## PF3D7_0913400 (Translation elongation factor P/YeiP central domain-containing protein), Plasmodium falciparum

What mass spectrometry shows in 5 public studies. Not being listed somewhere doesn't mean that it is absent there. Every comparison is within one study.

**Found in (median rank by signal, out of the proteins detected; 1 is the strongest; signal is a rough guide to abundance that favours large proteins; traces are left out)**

- cultured cells  rank 610 of 3800 (2 studies, 310 to 910)
- asexual blood stage (Plasmodium falciparum with Homo sapiens)  rank 1000 of 5900 (1 study)
- stage V gametocytes  rank 1100 of 2300 (1 study)
- cultured cells (Plasmodium falciparum with Homo sapiens)  rank 1600 of 2500 (1 study)
- gametocytes  rank 2900 of 4700 (1 study)